Title: RP-P0 Large ribosomal subunit protein uL10, Zea mays

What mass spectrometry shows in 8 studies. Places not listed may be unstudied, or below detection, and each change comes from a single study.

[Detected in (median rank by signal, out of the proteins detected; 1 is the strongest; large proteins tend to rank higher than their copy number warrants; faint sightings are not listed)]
- leaf — #130 of 1500 (1 study)
- root — #190 of 1200 (5 studies, 55 to 830)
- embryo — #250 of 1700 (1 study)
- callus — #390 of 1400 (1 study)
- leaf (Zea mays with Bipolaris maydis) — #350 of 680 (1 study)

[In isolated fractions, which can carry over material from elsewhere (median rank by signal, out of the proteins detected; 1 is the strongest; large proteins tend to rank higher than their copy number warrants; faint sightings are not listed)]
- root, soluble fraction — #130 of 1100 (1 study)